**VSP2 (Vegetative storage protein 2) in Arabidopsis thaliana**

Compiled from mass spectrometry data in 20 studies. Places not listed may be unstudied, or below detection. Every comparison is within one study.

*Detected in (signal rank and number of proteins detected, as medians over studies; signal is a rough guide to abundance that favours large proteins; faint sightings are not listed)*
leaf epidermis (Arabidopsis thaliana with Fusarium graminearum); #860 of 3600 (1 study)
leaf epidermis; #970 of 3700 (1 study)
leaf; #1300 of 3200 (2 studies)
dry seed; #1500 of 2800 (1 study)
shoot; #1900 of 4400 (3 studies, 1800 to 2200)
rosette; #2200 of 4600 (2 studies, 1200 to 3200)
root; #2400 of 4700 (2 studies, 2100 to 2700)
whole plant; #3200 of 7300 (2 studies, 2500 to 3900)
mature pollen; #2400 of 3700 (1 study)
seed; #5400 of 7800 (1 study)

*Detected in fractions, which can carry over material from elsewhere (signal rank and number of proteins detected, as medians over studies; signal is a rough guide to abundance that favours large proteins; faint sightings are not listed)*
inflorescence, nuclei-enriched extract; #780 of 3200 (1 study)

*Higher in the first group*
dry seeds of Arabidopsis thaliana | YFP-AFP2 overexpression vs dwa1 dwa2 double mutant, both in dwa1 dwa2 background | quantified only in YFP-AFP2 dwa1 dwa2 (n=3)
leaves of 5-week-old Arabidopsis thaliana Col-0 plants | 8 h high light vs normal light | quantified only in WT 8 h HL (n=4)
rosettes of Arabidopsis thaliana Col-0 plants grown in 12 h light/12 h dark | lhy cca1 mutant vs wild type, both at 15 min twilight | 2.5× (n=4)
seedlings of Arabidopsis thaliana Col-0 | 150 mM NaCl for 2 days vs untreated, in Col-0 | quantified only in Col-0 salt (n=3)
12-day-old Arabidopsis thaliana seedlings | snap33-1 mutant vs wild type | 4.5× (n=3)

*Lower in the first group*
leaves of 28-day-old Arabidopsis thaliana plants | pNHP1 line vs wild type | 6.1× (n=3)
leaves of 28-day-old Arabidopsis thaliana plants | pNHP2 line vs wild type | 3.6× (n=3)
rosettes of Arabidopsis thaliana Col-0 plants grown in 12 h light/12 h dark | lhy cca1 mutant vs wild type, both at 60 min twilight | 2.4× (n=4)
seeds of Arabidopsis thaliana accession Cvi-0 | imbibed (48 h) vs after-ripened seeds, monosomal fraction | quantified only in Cvi AR mono (n=3)
shoots of Arabidopsis thaliana seedlings | 48 h phosphate resupply vs continued phosphate starvation | 2.9× (n=4)